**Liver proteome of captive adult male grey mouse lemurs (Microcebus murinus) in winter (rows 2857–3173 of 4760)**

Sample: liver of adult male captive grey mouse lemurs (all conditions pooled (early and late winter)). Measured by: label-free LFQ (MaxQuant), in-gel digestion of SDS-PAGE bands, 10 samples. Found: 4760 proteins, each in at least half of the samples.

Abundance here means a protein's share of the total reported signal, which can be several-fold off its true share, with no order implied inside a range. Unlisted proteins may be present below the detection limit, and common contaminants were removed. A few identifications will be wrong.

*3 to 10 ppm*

| Id | Protein name |
| --- | --- |
| XP_012591006.1 | melanoma inhibitory activity protein 3 isoform X3 |
| XP_012591140.1 | mpv17-like protein 2 |
| XP_012591145.1 | coiled-coil domain-containing protein 124 |
| XP_012591291.1 | laminin subunit gamma-1 |
| XP_012591572.1 | ras-related protein Rab-30 |
| XP_012591856.1 | fibronectin type III domain-containing protein 3B |
| XP_012591888.1 | NAD kinase 2, mitochondrial isoform X1 |
| XP_012591945.1 | protein odr-4 homolog isoform X3 |
| XP_012592136.1 | mid1-interacting protein 1 |
| XP_012592303.2 | vacuolar protein sorting-associated protein 8 homolog |
| XP_012592321.1 | eukaryotic translation initiation factor 4 gamma 1 isoform X3 |
| XP_012592457.1 | actin-like protein 6A isoform X1 |
| XP_012592561.1 | cadherin-2 isoform X2 |
| XP_012592709.2 | paraplegin |
| XP_012592717.1 | HLA class I histocompatibility antigen, B-81 alpha chain-like |
| XP_012592788.1 | alpha-2-macroglobulin receptor-associated protein |
| XP_012593021.1 | mitochondrial Rho GTPase 1 isoform X5 |
| XP_012593233.1 | protein FAM234A |
| XP_012593298.1 | E3 ubiquitin-protein ligase CHIP isoform X2 |
| XP_012593319.1 | hemoglobin subunit zeta-like isoform X2 |
| XP_012593471.1 | histone deacetylase 6 isoform X5 |
| XP_012593615.1 | proteolipid protein 2 |
| XP_012593702.1 | cytochrome c oxidase assembly factor 6 homolog isoform X2 |
| XP_012594158.1 | phosphatidylinositol-binding clathrin assembly protein isoform X11 |
| XP_012594421.1 | small ubiquitin-related modifier 1 |
| XP_012594537.1 | SPATS2-like protein isoform X1 |
| XP_012594615.1 | nucleolysin TIAR isoform X2 |
| XP_012595297.1 | reticulocalbin-1 |
| XP_012595343.1 | RNA cytidine acetyltransferase |
| XP_012595540.1 | UBX domain-containing protein 4 |
| XP_012595681.1 | probable hydrolase PNKD isoform X3 |
| XP_012595724.1 | tensin-1-like isoform X5 |
| XP_012595873.1 | 28S ribosomal protein S30, mitochondrial |
| XP_012596034.2 | stromal cell-derived factor 2 isoform X1 |
| XP_012596151.1 | carboxypeptidase D |
| XP_012596246.1 | pigment epithelium-derived factor |
| XP_012596411.1 | ubiquitin-conjugating enzyme E2 variant 2 |
| XP_012596503.1 | apolipoprotein M |
| XP_012596929.1 | Y-box-binding protein 3 isoform X2 |
| XP_012597003.1 | gamma-glutamyl hydrolase |
| XP_012597283.1 | cytochrome P450 2D17-like isoform X8 |
| XP_012597431.1 | 28S ribosomal protein S21, mitochondrial |
| XP_012597802.1 | group XV phospholipase A2 |
| XP_012597890.1 | vacuolar protein sorting-associated protein 4A isoform X2 |
| XP_012598215.1 | laforin |
| XP_012598650.1 | tubulin gamma-1 chain |
| XP_012598662.1 | signal transducer and activator of transcription 3 isoform X1 |
| XP_012598764.1 | derlin-1 isoform X1 |
| XP_012599819.1 | serine/threonine-protein kinase Nek7 |
| XP_012600205.1 | solute carrier family 23 member 1-like isoform X2 |
| XP_012600329.1 | ankyrin repeat domain-containing protein 17 isoform X6 |
| XP_012600454.1 | nuclear pore complex protein Nup98-Nup96 isoform X5 |
| XP_012600493.1 | ras-related protein Rab-6A isoform X2 |
| XP_012600542.2 | putative lipoyltransferase 2, mitochondrial |
| XP_012600770.2 | platelet basic protein-like |
| XP_012600826.1 | immediate early response 3-interacting protein 1 |
| XP_012600868.1 | golgin subfamily A member 4 isoform X4 |
| XP_012601137.1 | splicing factor 3A subunit 2 |
| XP_012601275.1 | calcium-independent phospholipase A2-gamma isoform X2 |
| XP_012601594.1 | charged multivesicular body protein 1b |
| XP_012601603.1 | structural maintenance of chromosomes flexible hinge domain-containing protein 1 isoform X8 |
| XP_012601914.1 | tumor necrosis factor alpha-induced protein 2 |
| XP_012602234.1 | high mobility group protein HMG-I/HMG-Y isoform X1 |
| XP_012602309.1 | mitochondrial carrier homolog 1 isoform X3 |
| XP_012602386.1 | bcl-2 homologous antagonist/killer isoform X1 |
| XP_012602719.2 | ATP-dependent RNA helicase DDX42 |
| XP_012602865.1 | ATP-binding cassette sub-family A member 8 |
| XP_012602930.1 | platelet endothelial cell adhesion molecule isoform X4 |
| XP_012603010.1 | endophilin-B1 isoform X10 |
| XP_012603426.1 | microfibril-associated glycoprotein 4 |
| XP_012603660.2 | DENN domain-containing protein 5B |
| XP_012603685.1 | protein PML isoform X2 |
| XP_012603746.1 | sodium- and chloride-dependent betaine transporter isoform X2 |
| XP_012604611.1 | DDB1- and CUL4-associated factor 8 isoform X1 |
| XP_012604684.1 | guanylate-binding protein 5 |
| XP_012605828.1 | nucleosome assembly protein 1-like 1 isoform X2 |
| XP_012606085.1 | heterogeneous nuclear ribonucleoprotein R isoform X2 |
| XP_012606754.1 | adenylosuccinate synthetase isozyme 2 isoform X1 |
| XP_012607039.1 | adenosylhomocysteinase 2 isoform X1 |
| XP_012607699.1 | putative phospholipase B-like 2 isoform X1 |
| XP_012607779.1 | four and a half LIM domains protein 1 isoform X7 |
| XP_012608276.1 | telomerase protein component 1 |
| XP_012608625.1 | adenylate kinase 9 isoform X2 |
| XP_012608691.1 | RWD domain-containing protein 1 isoform X1 |
| XP_012609251.1 | DEP domain-containing mTOR-interacting protein isoform X1 |
| XP_012609759.1 | IgG receptor FcRn large subunit p51 |
| XP_012609851.1 | U1 small nuclear ribonucleoprotein 70 kDa isoform X1 |
| XP_012610145.1 | DNA topoisomerase 1 |
| XP_012610211.1 | myosin regulatory light polypeptide 9 |
| XP_012610255.1 | ubiquinol-cytochrome-c reductase complex assembly factor 1 isoform X1 |
| XP_012610381.1 | charged multivesicular body protein 4b |
| XP_012610519.1 | minor histocompatibility antigen H13 isoform X2 |
| XP_012610542.1 | proteasome inhibitor PI31 subunit isoform X2 |
| XP_012610670.1 | vacuolar protein sorting-associated protein 16 homolog |
| XP_012610807.1 | protein PBDC1 isoform X1 |
| XP_012611119.1 | bcl-2-related ovarian killer protein |
| XP_012611227.1 | protein FAM192A isoform X2 |
| XP_012611346.2 | von Willebrand factor A domain-containing protein 5A isoform X1 |
| XP_012611595.1 | tetratricopeptide repeat protein 9A |
| XP_012611812.1 | HIV Tat-specific factor 1 |
| XP_012611843.1 | myeloid differentiation primary response protein MyD88 |
| XP_012612187.1 | oxidoreductase HTATIP2 isoform X1 |
| XP_012612204.1 | sorting nexin-18 |
| XP_012612800.1 | 39S ribosomal protein L19, mitochondrial |
| XP_012613172.1 | solute carrier family 22 member 18 |
| XP_012613621.1 | emerin |
| XP_012613726.1 | exocyst complex component 1 isoform X8 |
| XP_012613771.1 | serine/threonine-protein kinase N1 isoform X5 |
| XP_012613781.1 | dnaJ homolog subfamily B member 1 isoform X1 |
| XP_012613845.1 | calcium homeostasis endoplasmic reticulum protein isoform X3 |
| XP_012613888.1 | acetolactate synthase-like protein |
| XP_012613906.1 | rho guanine nucleotide exchange factor 1 isoform X3 |
| XP_012614069.2 | talin-2 isoform X2 |
| XP_012614327.1 | ER lumen protein-retaining receptor 2 isoform X1 |
| XP_012614504.1 | fascin |
| XP_012615214.1 | protein lin-7 homolog A isoform X1 |
| XP_012615542.1 | exosome complex component RRP41 |
| XP_012615925.1 | 39S ribosomal protein L51, mitochondrial |
| XP_012616014.1 | polymeric immunoglobulin receptor |
| XP_012616050.1 | ER membrane protein complex subunit 3 |
| XP_012616199.1 | exosome complex component RRP46 |
| XP_012616208.1 | 6-phosphofructo-2-kinase/fructose-2,6-bisphosphatase 2 isoform X5 |
| XP_012616518.1 | WD repeat and FYVE domain-containing protein 1 |
| XP_012616868.1 | vasodilator-stimulated phosphoprotein isoform X1 |
| XP_012616920.1 | symplekin isoform X1 |
| XP_012616973.1 | transmembrane protein 160 |
| XP_012617557.1 | complex III assembly factor LYRM7 isoform X2 |
| XP_012617571.1 | DNA repair protein RAD50 isoform X2 |
| XP_012617628.1 | ubiquitin-conjugating enzyme E2 B |
| XP_012618080.1 | apoptosis-inducing factor 2 |
| XP_012618115.1 | ATP-dependent RNA helicase SUPV3L1, mitochondrial |
| XP_012618192.1 | nuclear receptor-binding factor 2 isoform X1 |
| XP_012618196.1 | 2-aminoethanethiol dioxygenase |
| XP_012618359.1 | vacuolar protein sorting-associated protein 26A |
| XP_012618814.1 | YTH domain-containing family protein 3 isoform X4 |
| XP_012618989.1 | deoxyuridine 5-triphosphate nucleotidohydrolase, mitochondrial isoform X1 |
| XP_012619194.1 | probable ATP-dependent RNA helicase YTHDC2 isoform X3 |
| XP_012619575.1 | RUS1 family protein C16orf58 homolog isoform X1 |
| XP_012619590.1 | apoptosis-associated speck-like protein containing a CARD isoform X2 |
| XP_012619651.1 | phosphorylase b kinase gamma catalytic chain, liver/testis isoform |
| XP_012619793.1 | ras-related protein Rab-4A isoform X1 |
| XP_012619899.1 | ATP synthase-coupling factor 6, mitochondrial |
| XP_012620327.1 | COMM domain-containing protein 1 isoform X2 |
| XP_012620420.1 | ubiquitin-like domain-containing CTD phosphatase 1 |
| XP_012621798.1 | intron-binding protein aquarius |
| XP_012621898.1 | abscission/NoCut checkpoint regulator |
| XP_012622012.1 | leucine-rich repeat-containing protein 57 |
| XP_012622197.1 | 28S ribosomal protein S18c, mitochondrial |
| XP_012622421.1 | oxidoreductase NAD-binding domain-containing protein 1 isoform X2 |
| XP_012622495.1 | mitochondrial 2-oxodicarboxylate carrier isoform X1 |
| XP_012622871.1 | alpha-galactosidase A |
| XP_012622881.1 | armadillo repeat-containing X-linked protein 3 |
| XP_012622959.1 | ceramide synthase 2 |
| XP_012622968.1 | annexin A9 |
| XP_012623046.1 | phosphatidylinositol 4-kinase type 2-alpha |
| XP_012623286.1 | pyruvate kinase PKLR isoform X2 |
| XP_012623367.1 | pre-B-cell leukemia transcription factor-interacting protein 1 isoform X2 |
| XP_012623422.1 | zinc finger CCCH-type antiviral protein 1 isoform X4 |
| XP_012623794.1 | canalicular multispecific organic anion transporter 1 |
| XP_012623852.1 | erlin-1 isoform X1 |
| XP_012623976.1 | junctional adhesion molecule A |
| XP_012624102.1 | UDP-N-acetylhexosamine pyrophosphorylase isoform X2 |
| XP_012624129.1 | complement C1q subcomponent subunit B-like |
| XP_012624254.1 | tenascin isoform X3 |
| XP_012624760.1 | 39S ribosomal protein L54, mitochondrial |
| XP_012624868.1 | nucleoplasmin-3 |
| XP_012625422.1 | reversion-inducing cysteine-rich protein with Kazal motifs isoform X5 |
| XP_012625590.1 | uncharacterized family 31 glucosidase KIAA1161 homolog |
| XP_012625763.1 | FYVE and coiled-coil domain-containing protein 1 |
| XP_012626110.2 | kynurenine/alpha-aminoadipate aminotransferase, mitochondrial-like |
| XP_012626275.1 | U4/U6 small nuclear ribonucleoprotein Prp31 |
| XP_012626670.1 | WD repeat-containing protein 6 |
| XP_012626734.1 | programmed cell death protein 4 |
| XP_012626967.1 | WD repeat-containing protein 82 |
| XP_012627030.1 | musculoskeletal embryonic nuclear protein 1 isoform X2 |
| XP_012627746.1 | caspase-7 isoform X1 |
| XP_012628146.1 | 5-nucleotidase domain-containing protein 3 |
| XP_012628616.1 | serine/threonine-protein phosphatase 2A 56 kDa regulatory subunit delta isoform |
| XP_012629513.1 | ADP-ribose pyrophosphatase, mitochondrial |
| XP_012629613.1 | 39S ribosomal protein L1, mitochondrial-like isoform X2 |
| XP_012629680.1 | WD repeat-containing protein 11 isoform X2 |
| XP_012629826.1 | neprilysin isoform X1 |
| XP_012629851.1 | cytochrome c oxidase assembly protein COX11, mitochondrial |
| XP_012629938.1 | lisH domain and HEAT repeat-containing protein KIAA1468 homolog isoform X4 |
| XP_012630098.1 | glia maturation factor gamma |
| XP_012631334.1 | receptor-type tyrosine-protein phosphatase F |
| XP_012631422.1 | N-alpha-acetyltransferase 38, NatC auxiliary subunit |
| XP_012631652.1 | macrosialin |
| XP_012631765.1 | type I iodothyronine deiodinase |
| XP_012632430.1 | serine/threonine-protein phosphatase 6 regulatory ankyrin repeat subunit B isoform X5 |
| XP_012632560.1 | phosphatidylinositol 5-phosphate 4-kinase type-2 gamma |
| XP_012632787.1 | abl interactor 1 isoform X16 |
| XP_012633068.1 | cation-dependent mannose-6-phosphate receptor |
| XP_012633533.1 | N-terminal kinase-like protein isoform X3 |
| XP_012633553.1 | transcription factor p65 isoform X1 |
| XP_012633604.1 | acidic fibroblast growth factor intracellular-binding protein isoform X2 |
| XP_012633641.1 | syntaxin-5 isoform X1 |
| XP_012633692.1 | metastasis-associated protein MTA2 isoform X1 |
| XP_012633813.1 | tyrosine-protein phosphatase non-receptor type 11 isoform X2 |
| XP_012633866.1 | pre-mRNA-splicing factor SPF27 |
| XP_012633891.1 | membrane-associated guanylate kinase, WW and PDZ domain-containing protein 3 isoform X2 |
| XP_012634073.1 | paraspeckle component 1 isoform X2 |
| XP_012634241.1 | MIF4G domain-containing protein isoform X1 |
| XP_012634272.1 | lethal(2) giant larvae protein homolog 2 isoform X4 |
| XP_012635243.1 | calcium/calmodulin-dependent protein kinase type II subunit delta isoform X13 |
| XP_012635354.1 | C-Myc-binding protein |
| XP_012635366.1 | type II inositol 1,4,5-trisphosphate 5-phosphatase isoform X3 |
| XP_012635650.1 | ubiquitin domain-containing protein UBFD1 isoform X1 |
| XP_012635996.1 | rab-like protein 3 isoform X2 |
| XP_012636035.1 | ADP-ribosylarginine hydrolase |
| XP_012636508.1 | serine/arginine-rich splicing factor 6 |
| XP_012636853.1 | methylated-DNA--protein-cysteine methyltransferase isoform X1 |
| XP_012637122.1 | acyl-CoA:lysophosphatidylglycerol acyltransferase 1 isoform X2 |
| XP_012637275.1 | uncharacterized protein CXorf38 homolog |
| XP_012637461.1 | surfeit locus protein 1 isoform X4 |
| XP_012637841.1 | serine/threonine-protein kinase TBK1 isoform X1 |
| XP_012637852.1 | methionine-R-sulfoxide reductase B3 isoform X1 |
| XP_012637967.1 | phospholipid-transporting ATPase IG isoform X1 |
| XP_012638187.1 | general transcription factor IIF subunit 2 |
| XP_012638308.1 | selenoprotein T |
| XP_012638358.1 | Down syndrome critical region protein 3 isoform X2 |
| XP_012638595.1 | fructose-2,6-bisphosphatase TIGAR isoform X1 |
| XP_012638817.2 | F-BAR domain only protein 2 isoform X4 |
| XP_012638908.1 | C-C motif chemokine 16 |
| XP_012639182.1 | lipopolysaccharide-responsive and beige-like anchor protein isoform X3 |
| XP_012639259.1 | SWI/SNF-related matrix-associated actin-dependent regulator of chromatin subfamily A member 5 isoform X1 |
| XP_012639475.1 | switch-associated protein 70 isoform X1 |
| XP_012639603.1 | dynactin subunit 6 |
| XP_012639835.1 | protein kish-A |
| XP_012640085.1 | ribosomal protein S6 kinase alpha-3 isoform X2 |
| XP_012640180.1 | histone-binding protein RBBP7 isoform X5 |
| XP_012640310.1 | TATA-binding protein-associated factor 2N |
| XP_012640324.1 | cytochrome P450 4V2 |
| XP_012640325.1 | plasma kallikrein |
| XP_012640466.1 | microtubule-associated tumor suppressor 1 homolog isoform X3 |
| XP_012640487.1 | arylamine N-acetyltransferase 1-like |
| XP_012640682.1 | sodium- and chloride-dependent GABA transporter 3 |
| XP_012640803.1 | F-box only protein 6 |
| XP_012640830.1 | WASH complex subunit strumpellin |
| XP_012641332.1 | alkyldihydroxyacetonephosphate synthase, peroxisomal isoform X2 |
| XP_012641562.1 | retinoic acid receptor responder protein 2 isoform X2 |
| XP_012641626.1 | cyclin-dependent-like kinase 5 |
| XP_012641715.1 | peptide-N(4)-(N-acetyl-beta-glucosaminyl)asparagine amidase isoform X2 |
| XP_012641764.1 | nudC domain-containing protein 1 isoform X2 |
| XP_012641963.2 | interferon-induced very large GTPase 1-like |
| XP_012642185.1 | integrin alpha-IIb isoform X2 |
| XP_012642305.1 | Golgi SNAP receptor complex member 2 isoform X1 |
| XP_012643164.1 | lipid droplet-associated hydrolase |
| XP_012643714.1 | protein Mpv17 isoform X4 |
| XP_012643726.1 | protein phosphatase 1G isoform X1 |
| XP_012643867.1 | protein FAM98A |
| XP_012643885.1 | HEAT repeat-containing protein 5B isoform X3 |
| XP_012644659.1 | protein kinase C and casein kinase substrate in neurons protein 3 isoform X1 |
| XP_012644663.1 | nuclear-interacting partner of ALK |
| XP_012644722.1 | lysosomal acid phosphatase |
| XP_012644957.1 | choline/ethanolamine kinase isoform X2 |
| XP_012644977.1 | protein SCO2 homolog, mitochondrial isoform X2 |
| XP_012644994.1 | serine/threonine-protein phosphatase 6 regulatory subunit 2 isoform X2 |
| XP_012645139.1 | ubiquitin-conjugating enzyme E2 Z |
| XP_012645655.1 | THUMP domain-containing protein 1 |
| XP_012645897.1 | UV excision repair protein RAD23 homolog A isoform X2 |
| XP_012645941.1 | uncharacterized protein C19orf43 homolog isoform X1 |
| XP_012646062.1 | mitochondrial import inner membrane translocase subunit Tim29 |
| XP_012646199.1 | neuropathy target esterase isoform X5 |
| XP_012646711.1 | protein S100-A14 |
| XP_012646836.1 | prefoldin subunit 6 |
| XP_012647045.1 | UDP-glucuronosyltransferase 1-8-like |
| XP_012647076.1 | DIS3-like exonuclease 2 isoform X1 |
| XP_020135873.1 | guanine nucleotide-binding protein-like 3 |
| XP_020136178.1 | replication protein A 32 kDa subunit |
| XP_020136538.1 | regulatory-associated protein of mTOR |
| XP_020136654.1 | E3 ubiquitin-protein ligase RNF213-like |
| XP_020136756.1 | tubulin-specific chaperone D isoform X1 |
| XP_020136772.1 | BUB3-interacting and GLEBS motif-containing protein ZNF207 isoform X7 |
| XP_020137137.1 | TBC1 domain family member 24 isoform X3 |
| XP_020137281.1 | procollagen-lysine,2-oxoglutarate 5-dioxygenase 1 |
| XP_020138293.1 | malonyl-CoA decarboxylase, mitochondrial-like |
| XP_020138478.1 | paxillin isoform X9 |
| XP_020138672.1 | immunoglobulin lambda-like polypeptide 5 isoform X1 |
| XP_020138750.1 | uncharacterized protein LOC109729890 |
| XP_020138761.1 | golgin subfamily A member 3 |
| XP_020138868.1 | cytochrome P450 2A13-like |
| XP_020139161.1 | transmembrane protein 43-like |
| XP_020139415.1 | tumor necrosis factor alpha-induced protein 8-like protein 1 isoform X6 |
| XP_020139459.1 | coiled-coil and C2 domain-containing protein 1A isoform X2 |
| XP_020139657.1 | ATP-dependent 6-phosphofructokinase, platelet type-like |
| XP_020139797.1 | COMM domain-containing protein 8 |
| XP_020140180.1 | PRA1 family protein 3 |
| XP_020140490.1 | glycerol kinase isoform X9 |
| XP_020140568.1 | uracil phosphoribosyltransferase homolog |
| XP_020140761.1 | lys-63-specific deubiquitinase BRCC36 isoform X2 |
| XP_020141095.1 | ubiquitin conjugation factor E4 B |
| XP_020141096.1 | cytosolic acyl coenzyme A thioester hydrolase |
| XP_020141108.1 | integrin alpha-9 |
| XP_020141119.1 | dimethylaniline monooxygenase |
| XP_020141162.1 | E3 ubiquitin-protein ligase UBR4-like |
| XP_020141539.1 | 5-3 exoribonuclease 1 isoform X4 |
| XP_020141886.1 | eukaryotic initiation factor 4A-III-like |
| XP_020141930.1 | 28S ribosomal protein S5, mitochondrial |
| XP_020141940.1 | succinate dehydrogenase assembly factor 2, mitochondrial isoform X4 |
| XP_020142503.1 | choline-phosphate cytidylyltransferase A isoform X5 |
| XP_020142544.1 | HLA class II histocompatibility antigen, DRB1-10 beta chain-like |
| XP_020142601.1 | E3 ubiquitin-protein ligase UBR2 isoform X3 |
| XP_020142695.1 | 24-hydroxycholesterol 7-alpha-hydroxylase isoform X3 |
| XP_020142837.1 | utrophin-like |
| XP_020142839.1 | utrophin-like isoform X2 |
| XP_020142877.1 | synaptojanin-2 isoform X3 |
| XP_020143176.1 | pleckstrin homology-like domain family B member 2 isoform X14 |
| XP_020143443.1 | traB domain-containing protein isoform X2 |
| XP_020143845.1 | microtubule-associated protein 2 isoform X19 |
| XP_020144097.1 | 2-amino-3-carboxymuconate-6-semialdehyde decarboxylase isoform X2 |
| XP_020144506.1 | serine/threonine-protein phosphatase 6 regulatory ankyrin repeat subunit A isoform X3 |
| XP_020144584.1 | beta-1-syntrophin |
| XP_020144633.1 | nuclear factor 1 A-type isoform X2 |
| XP_020145191.1 | protein SET |
| XP_020145756.1 | inositol hexakisphosphate and diphosphoinositol-pentakisphosphate kinase 2 isoform X21 |
| XP_020146055.1 | mitochondrial intermediate peptidase |